Oryza sativa Os05g0386900, Os05g0386900 protein

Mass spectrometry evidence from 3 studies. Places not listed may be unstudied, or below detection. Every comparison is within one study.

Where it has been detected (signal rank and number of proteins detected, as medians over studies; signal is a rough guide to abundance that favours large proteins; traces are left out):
shoot (Oryza sativa with Rhizoctonia solani) [no. 1900 of 4300 (1 study)]
shoot [no. 1900 of 4300 (1 study)]
seedling [no. 2400 of 4200 (1 study)]
leaf [no. 6300 of 10000 (1 study)]

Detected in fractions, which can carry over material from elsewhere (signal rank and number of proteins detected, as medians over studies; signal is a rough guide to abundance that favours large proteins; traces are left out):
shoot, extracellular vesicles (Oryza sativa with Rhizoctonia solani) [no. 840 of 3300 (1 study)]
shoot, extracellular vesicles [no. 1000 of 3900 (1 study)]